Gm6576 (Protein Gm6576), Mus musculus [F6YTZ4]

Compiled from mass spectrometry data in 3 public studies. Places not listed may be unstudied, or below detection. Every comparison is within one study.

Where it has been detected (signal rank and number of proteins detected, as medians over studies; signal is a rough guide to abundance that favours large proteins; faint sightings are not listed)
tendon — no. 580 of 2300 (1 study)
RAW264.7 cells — no. 1600 of 2800 (1 study)

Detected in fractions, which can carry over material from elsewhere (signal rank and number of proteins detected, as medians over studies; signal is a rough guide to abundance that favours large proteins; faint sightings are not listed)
B16-F10 cells, extracellular vesicles — no. 170 of 1300 (1 study)